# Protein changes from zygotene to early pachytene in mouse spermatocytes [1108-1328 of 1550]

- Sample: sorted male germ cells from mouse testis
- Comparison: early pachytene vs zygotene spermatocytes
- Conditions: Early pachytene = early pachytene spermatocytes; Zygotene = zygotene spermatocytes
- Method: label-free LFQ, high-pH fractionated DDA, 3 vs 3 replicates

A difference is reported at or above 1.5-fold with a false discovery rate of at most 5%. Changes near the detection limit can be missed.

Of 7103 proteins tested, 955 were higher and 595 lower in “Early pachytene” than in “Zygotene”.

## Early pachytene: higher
gene name,protein,fold,replicates agreeing,q
Rnf181,E3 ubiquitin-protein ligase RNF181,1.9×,3/3,0.003
Znhit2,Zinc finger HIT domain-containing protein 2,1.9×,3/3,0.004
Mapre3,Microtubule-associated protein RP/EB family member 3,1.9×,3/3,9e-05
Ift22,Intraflagellar transport protein 22 homolog,1.9×,3/3,0.0002
Fbxl20,F-box/LRR-repeat protein 20,1.8×,3/3,0.001
Ctbp2,C-terminal-binding protein 2,1.8×,3/3,0.001
Tomm5,Mitochondrial import receptor subunit TOM5 homolog,1.8×,3/3,0.0009
Fn1,Fibronectin,1.8×,3/3,2e-05
Talpid3,Protein TALPID3,1.8×,3/3,0.0007
Ift56,Intraflagellar transport protein 56,1.8×,3/3,0.0001
Mcf2l,Guanine nucleotide exchange factor DBS,1.8×,3/3,0.006
Gpat2,"Glycerol-3-phosphate acyltransferase 2, mitochondrial",1.8×,3/3,3e-05
Fbxl12,F-box/LRR-repeat protein 12,1.8×,3/3,0.002
Cep112,Centrosomal protein of 112 kDa,1.8×,3/3,0.0002
Rbm46,Probable RNA-binding protein 46,1.8×,3/3,6e-05
Sbds,Ribosome maturation protein SBDS,1.8×,3/3,0.0007
Med26,Mediator of RNA polymerase II transcription subunit 26,1.8×,3/3,0.0001
Smoc1,SPARC-related modular calcium-binding protein 1,1.8×,3/3,0.0005
Cox15,Heme A synthase COX15,1.8×,3/3,0.0002
Traip,E3 ubiquitin-protein ligase TRAIP,1.8×,3/3,0.02
Pmpca,Mitochondrial-processing peptidase subunit alpha,1.8×,3/3,2e-05
Coq4,"Ubiquinone biosynthesis protein COQ4 homolog, mitochondrial",1.8×,3/3,0.0003
Chpf,Chondroitin sulfate synthase 2,1.8×,3/3,0.02
Q8R092,Protein C1orf43 homolog,1.8×,3/3,0.0006
Ttll4,Tubulin monoglutamylase TTLL4,1.8×,3/3,0.02
Paip1,Polyadenylate-binding protein-interacting protein 1,1.8×,3/3,0.0001
Ift140,Intraflagellar transport protein 140 homolog,1.8×,3/3,4e-05
Sltm,SAFB-like transcription modulator,1.8×,3/3,4e-05
Riox1,Ribosomal oxygenase 1,1.8×,3/3,0.03
Kansl1l,KAT8 regulatory NSL complex subunit 1-like protein,1.8×,3/3,0.01
Tfdp1,Transcription factor Dp-1,1.8×,3/3,0.03
Diablo,Diablo IAP-binding mitochondrial protein,1.8×,3/3,0.01
Kat6a,Histone acetyltransferase KAT6A,1.8×,3/3,0.003
Klhl7,Kelch-like protein 7,1.8×,3/3,0.0008
Ireb2,Iron-responsive element-binding protein 2,1.8×,3/3,0.02
Twnk,Twinkle mtDNA helicase,1.8×,3/3,0.04
Mydgf,Myeloid-derived growth factor,1.8×,3/3,0.005
Plbd2,Putative phospholipase B-like 2,1.8×,3/3,3e-05
Dazl,Deleted in azoospermia-like,1.8×,3/3,4e-05
Prkra,Interferon-inducible double-stranded RNA-dependent protein kinase activator A,1.8×,3/3,0.003
Cpap,Centrosomal P4.1-associated protein,1.8×,3/3,0.006
Naa38,"N-alpha-acetyltransferase 38, NatC auxiliary subunit",1.8×,3/3,0.005
Spesp1,Sperm equatorial segment protein 1,1.8×,3/3,0.001
Nxt1,NTF2-related export protein 1,1.8×,3/3,0.001
Pomp,Proteasome maturation protein,1.8×,3/3,0.0002
Brd7,Bromodomain-containing protein 7,1.8×,3/3,0.0003
Mbtd1,MBT domain-containing protein 1,1.8×,3/3,0.0008
Ecm1,Extracellular matrix protein 1,1.8×,3/3,0.001
Isca1,"Iron-sulfur cluster assembly 1 homolog, mitochondrial",1.8×,3/3,0.02
Ppp5c,Serine/threonine-protein phosphatase 5,1.8×,3/3,0.0001
Mea1,Male-enhanced antigen 1,1.8×,3/3,0.01
Bbs9,Protein PTHB1,1.8×,3/3,0.008
Kdm3a,Lysine-specific demethylase 3A,1.8×,3/3,2e-05
Mkln1,Muskelin,1.8×,3/3,5e-05
Creg1,Protein CREG1,1.8×,3/3,0.0008
Syne2,Nesprin-2,1.8×,3/3,0.05
Uqcc3,Ubiquinol-cytochrome-c reductase complex assembly factor 3,1.8×,3/3,0.01
Smarcd2,SWI/SNF-related matrix-associated actin-dependent regulator of chromatin subfamily D member 2,1.8×,3/3,0.0002
Tbcel,Tubulin-specific chaperone cofactor E-like protein,1.8×,3/3,2e-05
Tlk2,Serine/threonine-protein kinase tousled-like 2,1.8×,3/3,6e-05
Kiaa0753,Protein moonraker,1.8×,3/3,0.01
Pam16,Mitochondrial import inner membrane translocase subunit TIM16,1.7×,3/3,0.0002
Ybx1,Y-box-binding protein 1,1.7×,3/3,0.0001
Ice2,Little elongation complex subunit 2,1.7×,3/3,0.005
Rnf2,E3 ubiquitin-protein ligase RING2,1.7×,3/3,0.0007
Prg4,Proteoglycan 4,1.7×,2/2,0.03
Ddt,D-dopachrome decarboxylase,1.7×,3/3,0.0004
Ambra1,Activating molecule in BECN1-regulated autophagy protein 1,1.7×,3/3,0.008
Retreg2,Reticulophagy regulator 2,1.7×,3/3,0.0007
Gid8,Glucose-induced degradation protein 8 homolog,1.7×,3/3,0.0007
H2al1a,Histone H2A-like 1,1.7×,3/3,0.005
Eif4h,Eukaryotic translation initiation factor 4H,1.7×,3/3,0.0001
Dennd6a,Protein DENND6A,1.7×,3/3,0.02
Rbbp4,Histone-binding protein RBBP4,1.7×,3/3,0.002
Vcpip1,Deubiquitinating protein VCPIP1,1.7×,3/3,3e-05
Gm2a,Ganglioside GM2 activator,1.7×,3/3,6e-05
Crbn,Protein cereblon,1.7×,3/3,0.003
Ccdc14,Coiled-coil domain-containing protein 14,1.7×,3/3,0.02
Fbxo6,F-box only protein 6,1.7×,3/3,0.0001
Sdcbp,Syntenin-1,1.7×,3/3,0.0001
Mllt10,Protein AF-10,1.7×,3/3,0.0002
Zdhhc17,Palmitoyltransferase ZDHHC17,1.7×,3/3,0.007
Kat5,Histone acetyltransferase KAT5,1.7×,3/3,0.008
Slbp,Histone RNA hairpin-binding protein,1.7×,3/3,0.01
Zwint,Outer kinetochore KNL1 complex subunit ZWINT,1.7×,3/3,0.04
Zmym5,Zinc finger MYM-type protein 5,1.7×,3/3,0.003
Ccdc62,Coiled-coil domain-containing protein 62,1.7×,3/3,0.03
Gtf2a2,Transcription initiation factor IIA subunit 2,1.7×,3/3,0.03
Pnisr,Arginine/serine-rich protein PNISR,1.7×,3/3,0.003
Sh3d21,SH3 domain-containing protein 21,1.7×,3/3,0.02
Derpc,Decreased expression in renal and prostate cancer protein,1.7×,3/3,0.0002
Tmed4,Transmembrane emp24 domain-containing protein 4,1.7×,3/3,4e-05
Bub3,Mitotic checkpoint protein BUB3,1.7×,3/3,5e-05
Slc2a1,"Solute carrier family 2, facilitated glucose transporter member 1",1.7×,3/3,0.006
Cst3,Cystatin-C,1.7×,3/3,0.001
Fsd1l,FSD1-like protein,1.7×,3/3,0.0002
Anxa6,Annexin A6,1.7×,3/3,0.01
Znf24,Zinc finger protein 24,1.7×,3/3,0.002
Dr1,Protein Dr1,1.7×,3/3,8e-05
Dlat,"Dihydrolipoyllysine-residue acetyltransferase component of pyruvate dehydrogenase complex, mitochondrial",1.7×,3/3,3e-05
Daxx,Death domain-associated protein 6,1.7×,3/3,0.0008
Leo1,RNA polymerase-associated protein LEO1,1.7×,3/3,8e-05
Ddx25,ATP-dependent RNA helicase DDX25,1.7×,3/3,0.0003
Uhrf2,E3 ubiquitin-protein ligase UHRF2,1.7×,3/3,0.006
Flcn,Folliculin,1.7×,3/3,0.02
Tmem168,Transmembrane protein 168,1.7×,3/3,0.002
Acin1,Apoptotic chromatin condensation inducer in the nucleus,1.7×,3/3,3e-05
Myl4,Myosin light chain 4,1.7×,3/3,0.006
Kansl2,KAT8 regulatory NSL complex subunit 2,1.7×,3/3,0.003
Tk2,"Thymidine kinase 2, mitochondrial",1.7×,3/3,0.005
Atl1,Atlastin-1,1.7×,3/3,0.0006
Rab12,Ras-related protein Rab-12,1.7×,3/3,0.02
Fam193a,Protein FAM193A,1.7×,3/3,0.01
Ift81,Intraflagellar transport protein 81 homolog,1.7×,3/3,6e-05
Wdr19,WD repeat-containing protein 19,1.7×,3/3,0.0003
Slx9,Ribosome biogenesis protein SLX9 homolog,1.7×,3/3,0.003
Tmem70,"Transmembrane protein 70, mitochondrial",1.7×,3/3,0.002
Psmg4,Proteasome assembly chaperone 4,1.7×,3/3,0.03
TCAIM,"T-cell activation inhibitor, mitochondrial",1.7×,3/3,0.002
Tmcc1,Transmembrane and coiled-coil domains protein 1,1.7×,3/3,0.007
Traf7,E3 ubiquitin-protein ligase TRAF7,1.7×,3/3,0.03
Slc16a1,Monocarboxylate transporter 1,1.7×,3/3,0.005
Ube2c,Ubiquitin-conjugating enzyme E2 C,1.7×,3/3,0.003
Trmt1l,tRNA (guanine(27)-N(2))-dimethyltransferase,1.7×,3/3,0.0001
Ago2,Protein argonaute-2,1.7×,3/3,0.001
Naa20,N-alpha-acetyltransferase 20,1.7×,3/3,0.009
Nek4,Serine/threonine-protein kinase Nek4,1.7×,3/3,0.0003
Ss18,Protein SSXT,1.7×,3/3,0.002
Smarcd1,SWI/SNF-related matrix-associated actin-dependent regulator of chromatin subfamily D member 1,1.7×,3/3,4e-05
Sdhaf4,"Succinate dehydrogenase assembly factor 4, mitochondrial",1.7×,3/3,0.001
Arl6ip1,ADP-ribosylation factor-like protein 6-interacting protein 1,1.7×,3/3,0.02
Cep44,Centrosomal protein of 44 kDa,1.7×,3/3,0.006
Usp33,Ubiquitin carboxyl-terminal hydrolase 33,1.7×,3/3,0.02
Alkbh1,Nucleic acid dioxygenase ALKBH1,1.7×,3/3,0.02
Ercc1,DNA excision repair protein ERCC-1,1.7×,3/3,0.003
Ube2j1,Ubiquitin-conjugating enzyme E2 J1,1.7×,3/3,0.001
Polrmt,"DNA-directed RNA polymerase, mitochondrial",1.7×,3/3,0.02
Ccdc9,Coiled-coil domain-containing protein 9,1.7×,3/3,0.0004
Trap1,"Heat shock protein 75 kDa, mitochondrial",1.7×,3/3,7e-05
Hmgcs1,"Hydroxymethylglutaryl-CoA synthase, cytoplasmic",1.7×,3/3,0.0008
Tprg1l,Tumor protein p63-regulated gene 1-like protein,1.7×,3/3,0.04
Grb10,Growth factor receptor-bound protein 10,1.7×,3/3,0.01
Stk16,Serine/threonine-protein kinase 16,1.7×,3/3,0.007
Phf21a,PHD finger protein 21A,1.7×,3/3,0.01

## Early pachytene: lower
gene,protein name,fold,replicates agreeing,q
Uqcrh,"Cytochrome b-c1 complex subunit 6, mitochondrial",1.5×,3/3,0.01
Kdm2b,Lysine-specific demethylase 2B,1.5×,3/3,0.02
Nmd3,60S ribosomal export protein NMD3,1.5×,3/3,0.0002
Tpd52,Tumor protein D52,1.5×,3/3,0.006
Eif2ak3,Eukaryotic translation initiation factor 2-alpha kinase 3,1.5×,3/3,0.02
Sec61g,Protein transport protein Sec61 subunit gamma,1.5×,3/3,0.004
Znf622,Cytoplasmic 60S subunit biogenesis factor ZNF622,1.5×,3/3,0.0002
Prkrip1,PRKR-interacting protein 1,1.5×,3/3,0.0006
Yju2,Splicing factor YJU2,1.5×,3/3,0.02
Triap1,TP53-regulated inhibitor of apoptosis 1,1.5×,3/3,0.02
Arrb2,Beta-arrestin-2,1.5×,3/3,0.02
Nsd3,Histone-lysine N-methyltransferase NSD3,1.5×,3/3,0.01
Crtap,Cartilage-associated protein,1.5×,3/3,0.02
Ift25,Intraflagellar transport protein 25 homolog,1.5×,3/3,0.001
Txndc9,Thioredoxin domain-containing protein 9,1.5×,3/3,0.005
Coro7,Coronin-7,1.5×,3/3,0.0009
Ap5m1,AP-5 complex subunit mu-1,1.5×,3/3,0.01
Dlg1,Disks large homolog 1,1.5×,3/3,0.0003
Prodh,"Proline dehydrogenase 1, mitochondrial",1.5×,3/3,0.03
Plod2,"Procollagen-lysine,2-oxoglutarate 5-dioxygenase 2",1.5×,3/3,0.01
Wnk2,Serine/threonine-protein kinase WNK2,1.5×,3/3,0.002
Erc1,ELKS/Rab6-interacting/CAST family member 1,1.5×,3/3,0.0003
Brme1,Break repair meiotic recombinase recruitment factor 1,1.5×,3/3,0.002
Rapgef2,Rap guanine nucleotide exchange factor 2,1.5×,3/3,0.005
Pop4,Ribonuclease P protein subunit p29,1.5×,3/3,0.03
Uxt,Protein UXT,1.5×,3/3,0.004
Poglut2,Protein O-glucosyltransferase 2,1.5×,3/3,0.05
Hmgb3,High mobility group protein B3,1.5×,3/3,0.0003
Nudt19,Acyl-coenzyme A diphosphatase NUDT19,1.5×,3/3,0.003
Fndc3a,Fibronectin type-III domain-containing protein 3A,1.5×,3/3,0.002
Camk4,Calcium/calmodulin-dependent protein kinase type IV,1.5×,3/3,0.01
Flot2,Flotillin-2,1.5×,3/3,0.002
Serinc3,Serine incorporator 3,1.5×,3/3,0.03
Atf7ip2,Activating transcription factor 7-interacting protein 2,1.5×,3/3,0.0006
Map1b,Microtubule-associated protein 1B,1.5×,3/3,0.05
Mlh1,DNA mismatch repair protein Mlh1,1.5×,3/3,0.03
Mpdu1,Mannose-P-dolichol utilization defect 1 protein,1.5×,3/3,0.01
Dnmt1,DNA (cytosine-5)-methyltransferase 1,1.5×,3/3,0.0002
Ppp3cb,Serine/threonine-protein phosphatase 2B catalytic subunit beta isoform,1.5×,3/3,0.02
Sgpl1,Sphingosine-1-phosphate lyase 1,1.5×,3/3,6e-05
Gpn2,GPN-loop GTPase 2,1.5×,3/3,0.02
Eif1a,Eukaryotic translation initiation factor 1A,1.5×,3/3,0.0001
Timm8a2,Putative mitochondrial import inner membrane translocase subunit Tim8 A-B,1.5×,3/3,0.04
Pgm2l1,"Glucose 1,6-bisphosphate synthase",1.5×,3/3,0.0003
Rundc3b,RUN domain-containing protein 3B,1.5×,3/3,0.03
Tln2,Talin-2,1.5×,3/3,0.007
Mtmr10,Myotubularin-related protein 10,1.5×,3/3,0.004
Calb2,Calretinin,1.5×,3/3,0.01
Cdc14b,Dual specificity protein phosphatase CDC14B,1.5×,3/3,0.03
Pfn1,Profilin-1,1.5×,3/3,0.0006
Ddx27,Probable ATP-dependent RNA helicase DDX27,1.5×,3/3,0.0004
Lig1,DNA ligase 1,1.5×,3/3,6e-05
Smap1,Stromal membrane-associated protein 1,1.5×,3/3,0.003
Rpa3,Replication protein A 14 kDa subunit,1.5×,3/3,6e-05
Snx16,Sorting nexin-16,1.5×,3/3,0.0005
Rnf20,E3 ubiquitin-protein ligase BRE1A,1.5×,3/3,0.0003
Rbmyf9/Rbmy,"RNA-binding motif protein, Y chromosome, family 9",1.5×,3/3,0.005
Carhsp1,Calcium-regulated heat stable protein 1,1.5×,3/3,0.02
Stag3,Cohesin subunit SA-3,1.5×,3/3,6e-05
Hcfc1,Host cell factor 1,1.5×,3/3,0.0003
Depdc5,GATOR1 complex protein DEPDC5,1.5×,3/3,0.0008
Prkacb,cAMP-dependent protein kinase catalytic subunit beta,1.5×,3/3,0.005
Zfp3,Zinc finger protein 3,1.5×,3/3,0.01
Epb41l5,Band 4.1-like protein 5,1.5×,3/3,0.0005
Sugp1,SURP and G-patch domain-containing protein 1,1.5×,3/3,0.0001
Stxbp3,Syntaxin-binding protein 3,1.5×,3/3,0.001
Lamtor3,Ragulator complex protein LAMTOR3,1.5×,3/3,0.0004
Wdr44,WD repeat-containing protein 44,1.5×,3/3,0.001
Dph7,Diphthine methyltransferase,1.5×,3/3,0.01
Utp25,U3 small nucleolar RNA-associated protein 25 homolog,1.5×,3/3,0.01
Pten,"Phosphatidylinositol 3,4,5-trisphosphate 3-phosphatase and dual-specificity protein phosphatase PTEN",1.5×,3/3,0.04
Fer,Tyrosine-protein kinase Fer,1.5×,3/3,0.01
Hk1,Hexokinase-1,1.5×,3/3,0.0001
Nhp2,H/ACA ribonucleoprotein complex subunit 2,1.5×,3/3,0.001
Ticrr,Treslin,1.5×,3/3,0.004
Fhod1,FH1/FH2 domain-containing protein 1,1.5×,3/3,0.004
Inpp5b,"Type II inositol 1,4,5-trisphosphate 5-phosphatase",1.5×,3/3,0.001